# ompC (Outer membrane protein C) in Citrobacter rodentium [D2TSC9]

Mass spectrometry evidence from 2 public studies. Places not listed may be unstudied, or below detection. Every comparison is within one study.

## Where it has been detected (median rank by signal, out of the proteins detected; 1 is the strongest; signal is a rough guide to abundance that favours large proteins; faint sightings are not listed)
- colon epithelium (Mus musculus with Citrobacter rodentium) — #3800 of 6300 (1 study)

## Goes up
- wild-type C. rodentium-attached cells (6 dpi) vs uninfected — EpCAM+ colonic epithelial cells sorted from distal colon of C57BL/6 mice — 11-fold (n=3)
- CRM12 C. rodentium-attached cells (6 dpi) vs uninfected — EpCAM+ colonic epithelial cells sorted from distal colon of C57BL/6 mice — 3.6-fold (n=3)
- C. rodentium-attached vs non-attached cells, wild-type infection at 6 dpi — EpCAM+ colonic epithelial cells sorted from distal colon of C57BL/6 mice — 6.6-fold (n=3)
- C. rodentium-attached vs non-attached cells, CRM12 infection at 6 dpi — EpCAM+ colonic epithelial cells sorted from distal colon of C57BL/6 mice — 3.8-fold (n=3)